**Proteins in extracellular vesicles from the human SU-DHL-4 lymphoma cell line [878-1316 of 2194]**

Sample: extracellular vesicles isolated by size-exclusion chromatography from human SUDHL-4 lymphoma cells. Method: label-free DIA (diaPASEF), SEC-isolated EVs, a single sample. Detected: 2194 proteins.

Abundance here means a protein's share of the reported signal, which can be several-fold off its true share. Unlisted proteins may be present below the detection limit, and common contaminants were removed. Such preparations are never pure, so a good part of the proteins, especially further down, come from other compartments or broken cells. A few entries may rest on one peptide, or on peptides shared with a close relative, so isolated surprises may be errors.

USP9X: 160 ppm; FAM89A: 160 ppm; ICAM1: 160 ppm; AKR1A1: 160 ppm; SSC5D: 160 ppm; ALCAM: 160 ppm; NOL9: 160 ppm; CILP2: 160 ppm; SEPTIN11: 160 ppm; SPG21: 160 ppm; RNH1: 160 ppm; DNAJC8: 160 ppm; HNRNPC: 160 ppm; LYZ: 160 ppm; OTUB1: 160 ppm; PSMD7: 160 ppm; MATR3: 160 ppm; EIF4E2: 160 ppm; PSME2: 160 ppm; MTA3: 160 ppm; CLASP1: 160 ppm; RASAL3: 160 ppm; GSTM1: 160 ppm; ARHGAP45: 160 ppm; LRRC32: 160 ppm; LAMA2: 160 ppm; ADI1: 160 ppm; DNAJA1: 160 ppm; TMCO1: 150 ppm.
ACACA: 150 ppm; ELP3: 150 ppm; UBA5: 150 ppm; ACYP2: 150 ppm; APRT: 150 ppm; RAB5C: 150 ppm; PREP: 150 ppm; DCTN2: 150 ppm; ITSN2: 150 ppm; GNPNAT1: 150 ppm; G3BP1: 150 ppm; CD74: 150 ppm; PIN1: 150 ppm; PSMG4: 150 ppm; TPD52: 150 ppm; PSMB9: 150 ppm; PGM1: 150 ppm; EMB: 150 ppm; ATP2A2: 150 ppm; CAPNS1: 150 ppm; TSNAX: 150 ppm; SKIC2: 150 ppm; STRAP: 150 ppm; HYOU1: 150 ppm; HGD: 150 ppm; SEH1L: 150 ppm; DDX3X: 150 ppm; GRK2: 150 ppm; PKP1: 150 ppm.
RAB8B: 150 ppm; PCYT2: 150 ppm; DCTN1: 150 ppm; SLC5A3: 150 ppm; MINK1: 150 ppm; PERP: 140 ppm; DTX1: 140 ppm; DLG2: 140 ppm; CALCOCO2: 140 ppm; PRP4K: 140 ppm; HTATSF1: 140 ppm; NME3: 140 ppm; TPR: 140 ppm; ARF5: 140 ppm; NCOA4: 140 ppm; EIF3L: 140 ppm; IRAG2: 140 ppm; FRMD3: 140 ppm; RAD23B: 140 ppm; PTPN11: 140 ppm; MYL12B/MYL12A: 140 ppm; RSU1: 140 ppm; HMGB3: 140 ppm; ANGPTL3: 140 ppm; FAT4: 140 ppm; DHX36: 140 ppm; PDIA6: 140 ppm; ACTN1: 140 ppm; SLC43A1: 140 ppm.
PRKAA1: 140 ppm; SCAMP3: 140 ppm; PSAPL1: 140 ppm; PTPN2: 140 ppm; MDH1: 140 ppm; IDI1: 140 ppm; SRPRA: 140 ppm; CSNK1G1: 140 ppm; IQSEC1: 140 ppm; ANAPC7: 140 ppm; PSME1: 140 ppm; ENPP4: 140 ppm; NOTCH1: 140 ppm; CAMK2D: 130 ppm; LYPLA2: 130 ppm; FAT1: 130 ppm; OSTF1: 130 ppm; ATP11C: 130 ppm; RBM39: 130 ppm; UTP4: 130 ppm; BYSL: 130 ppm; FUBP1: 130 ppm; ALOXE3: 130 ppm; MCCC2: 130 ppm; CFH: 130 ppm; LY75: 130 ppm; FLNA: 130 ppm; MTMR6: 130 ppm; CLEC11A: 130 ppm.
DIP2A: 130 ppm; APOD: 130 ppm; EIF4G1: 130 ppm; QSOX1: 130 ppm; PLEC: 130 ppm; ATP5F1D: 130 ppm; RPL7A: 130 ppm; PACSIN2: 130 ppm; XPOT: 130 ppm; SHMT2: 130 ppm; ANXA4: 130 ppm; GLRX3: 130 ppm; MAN2B1: 130 ppm; ASAH1: 130 ppm; ARHGEF6: 130 ppm; APEX1: 130 ppm; AMDHD2: 130 ppm; APBB1IP: 130 ppm; MCM7: 130 ppm; EIF2S3: 130 ppm; COPA: 130 ppm; PSMA4: 130 ppm; TBCB: 130 ppm; RPL31: 130 ppm; PIGR: 130 ppm; RPP30: 130 ppm; CD47: 130 ppm; PTPRJ: 130 ppm; PSMD13: 130 ppm.
KARS1: 130 ppm; PDIA3: 130 ppm; RAB3GAP2: 130 ppm; PPM1B: 130 ppm; TPM3: 130 ppm; RAB6B: 130 ppm; GALNT5: 130 ppm; RPL26/RPL26L1: 120 ppm; RPS12: 120 ppm; SHMT1: 120 ppm; CERT1: 120 ppm; GNPDA2: 120 ppm; CNNM3: 120 ppm; DNAJB11: 120 ppm; SSB: 120 ppm; SMC4: 120 ppm; BPNT1: 120 ppm; RPL30: 120 ppm; TAF15: 120 ppm; CKB: 120 ppm; PFDN4: 120 ppm; PDHA1: 120 ppm; GMPPB: 120 ppm; RELCH: 120 ppm; PRDX3: 120 ppm; GOLPH3: 120 ppm; TRIM25: 120 ppm; TM9SF2: 120 ppm; GFUS: 120 ppm.
CMTM6: 120 ppm; CUL2: 120 ppm; DLG1: 120 ppm; SNAP23: 120 ppm; USP39: 120 ppm; PTPN9: 120 ppm; PTPRS: 120 ppm; NOSTRIN: 120 ppm; EIF3F: 120 ppm; COPB2: 120 ppm; EIF2B4: 120 ppm; RAC2: 120 ppm; SEC24D: 120 ppm; SEPTIN1: 120 ppm; ATG3: 120 ppm; CTNNB1: 120 ppm; MCM2: 120 ppm; NEO1: 120 ppm; KPNA1: 120 ppm; PSAT1: 120 ppm; NRBP1: 120 ppm; DCUN1D1: 110 ppm; SLC2A1: 110 ppm; HAPLN1: 110 ppm; NOP56: 110 ppm; PSMB5: 110 ppm; C2: 110 ppm; TM9SF4: 110 ppm; MEP1A: 110 ppm.
PRDX4: 110 ppm; PCBP1: 110 ppm; NSUN2: 110 ppm; NMT1: 110 ppm; COMMD3: 110 ppm; FDFT1: 110 ppm; CKAP5: 110 ppm; RCC2: 110 ppm; MAPK1: 110 ppm; THRAP3: 110 ppm; NPC1: 110 ppm; RAB8A: 110 ppm; ZG16B: 110 ppm; AZGP1: 110 ppm; HNRNPUL1: 110 ppm; ATP6V1D: 110 ppm; PRIM1: 110 ppm; ABRACL: 110 ppm; GGH: 110 ppm; CLINT1: 110 ppm; PPID: 110 ppm; SERPINB6: 110 ppm; MAGOH: 110 ppm; ACAP2: 110 ppm; EIF3G: 110 ppm; SSRP1: 110 ppm; WDR18: 110 ppm; RPA1: 110 ppm; STAP1: 110 ppm.
SRSF5: 110 ppm; MTAP: 110 ppm; TESC: 110 ppm; PPP6R1: 110 ppm; WDR12: 110 ppm; POLR1C: 110 ppm; PPP3CB/PPP3CA: 110 ppm; ANP32E: 110 ppm; RNPEP: 110 ppm; GSS: 110 ppm; WDR5: 110 ppm; UBE2L3: 110 ppm; RRAS: 110 ppm; NEDD8: 110 ppm; MPST: 110 ppm; KLC2: 110 ppm; HSPA13: 110 ppm; MCM6: 110 ppm; PKHD1L1: 110 ppm; PSMA8: 110 ppm; CORO1B: 110 ppm; CNOT10: 110 ppm; CSNK1G2: 110 ppm; GSK3A: 100 ppm; SCGB1D2: 100 ppm; MYBBP1A: 100 ppm; UGP2: 100 ppm; PGM2: 100 ppm; DDX42: 100 ppm.
ALAD: 100 ppm; BZW2: 100 ppm; RAB10: 100 ppm; CUL3: 100 ppm; PI4K2A: 100 ppm; RPS15: 100 ppm; DNAJC13: 100 ppm; DRG1: 100 ppm; KIDINS220: 100 ppm; FAF1: 100 ppm; PSD4: 100 ppm; INSR: 100 ppm; NT5C2: 100 ppm; PSMB10: 100 ppm; SMARCA4: 100 ppm; DDX5: 100 ppm; DHX57: 100 ppm; IRF3: 100 ppm; TOLLIP: 100 ppm; C4A: 100 ppm; PLOD1: 100 ppm; ALDH16A1: 100 ppm; GGCT: 100 ppm; RAB27A: 100 ppm; NPEPPS: 100 ppm; RIPOR2: 100 ppm; CMAS: 100 ppm; FRYL: 99 ppm; GRWD1: 99 ppm.
NUP93: 99 ppm; PBLD: 99 ppm; SMARCC1: 99 ppm; ADISSP: 99 ppm; ZC3HAV1: 99 ppm; SCRIB: 98 ppm; OSBPL8: 98 ppm; STX12: 98 ppm; SF3A1: 98 ppm; RPL23A: 98 ppm; PSMB4: 98 ppm; MCTS1: 98 ppm; ATP13A3: 98 ppm; TXNL1: 97 ppm; CLUH: 97 ppm; EXOSC4: 97 ppm; MFGE8: 97 ppm; PLSCR3: 97 ppm; MACF1: 96 ppm; CARHSP1: 96 ppm; FLOT1: 96 ppm; CTPS1: 96 ppm; RPL23: 96 ppm; SFPQ: 96 ppm; MTREX: 96 ppm; PYGB: 96 ppm; CNPY2: 96 ppm; ARHGEF1: 96 ppm; PSME4: 96 ppm.
ST13: 95 ppm; LSM1: 95 ppm; PPP2R2A: 95 ppm; UGDH: 95 ppm; SERBP1: 95 ppm; SHBG: 95 ppm; ITPA: 95 ppm; CSNK1G3: 94 ppm; NQO2: 94 ppm; GID8: 94 ppm; SF3B2: 94 ppm; LRRC15: 94 ppm; ARFIP1: 93 ppm; GOT2: 93 ppm; RBMX: 93 ppm; SCFD1: 92 ppm; RHBDF2: 92 ppm; HINT3: 91 ppm; EML2: 91 ppm; MED30: 91 ppm; CCNY: 91 ppm; EIF1AY/EIF1AX: 90 ppm; PSMA5: 90 ppm; TTC5: 90 ppm; PRPF19: 89 ppm; SRRT: 89 ppm; C16orf54: 89 ppm; MPI: 89 ppm; TNN: 89 ppm.
SH3BP1: 89 ppm; CEP55: 89 ppm; TBCA: 89 ppm; WDR77: 89 ppm; AP2M1: 89 ppm; NUDCD1: 88 ppm; SAR1A: 88 ppm; UBAP2L: 88 ppm; CELA3A: 88 ppm; ATP5PO: 88 ppm; ATP2B1: 87 ppm; GNG7: 87 ppm; DCK: 87 ppm; CYTH3/CYTH1/CYTH2/…: 87 ppm; JOSD1: 87 ppm; LZIC: 86 ppm; USP47: 86 ppm; NOP58: 86 ppm; PPP4C: 86 ppm; VPS45: 86 ppm; PTPRC: 86 ppm; RPS4Y1: 86 ppm; PFDN6: 86 ppm; PPP1R2: 86 ppm; KCNN4: 86 ppm; NANS: 85 ppm; MIOS: 85 ppm; PYGM: 85 ppm; EIF2A: 85 ppm.
ADA: 85 ppm; MICAL1: 85 ppm; UTP18: 85 ppm; SEC22B: 85 ppm; SLC6A6: 85 ppm; FIBP: 85 ppm; CRK: 84 ppm; LIMS1: 84 ppm; FHL1: 84 ppm; EFHD2: 84 ppm; TOP2B: 84 ppm; ISG20: 84 ppm; PSMA1: 83 ppm; CTDSP1: 83 ppm; PLBD1: 83 ppm; AKR1B1: 83 ppm; SERPINB7: 83 ppm; SF3B3: 83 ppm; HNRNPK: 83 ppm; CTNNBL1: 83 ppm; ACO1: 83 ppm; EFL1: 83 ppm; SMC3: 82 ppm; SETD3: 82 ppm; LGALS9: 82 ppm; CDK1: 82 ppm; PUF60: 82 ppm; MYDGF: 82 ppm; CCDC47: 82 ppm.
DKC1: 82 ppm; RNASE4: 82 ppm; UBE2Z: 81 ppm; HARS1: 81 ppm; DDB1: 81 ppm; RPA2: 81 ppm; AIDA: 81 ppm; SMC1A: 81 ppm; SRPK1: 81 ppm; PRKAR1B: 80 ppm; ACTR1B: 80 ppm; PAK2: 80 ppm; HDAC3: 80 ppm; SRM: 80 ppm; AP1S2: 80 ppm; NUDT5: 80 ppm; SCRN3: 80 ppm; CRNKL1: 80 ppm; IPO7: 80 ppm; RACGAP1: 80 ppm; PSMC5: 79 ppm; PITPNA: 79 ppm; COPS8: 79 ppm; DCUN1D5: 79 ppm; PDCD5: 79 ppm; PLXNA1: 79 ppm; UBE2K: 79 ppm; LSS: 79 ppm; NCAPG: 78 ppm.
EEA1: 78 ppm; SPAG9: 78 ppm; DIAPH1: 78 ppm; VPS25: 78 ppm.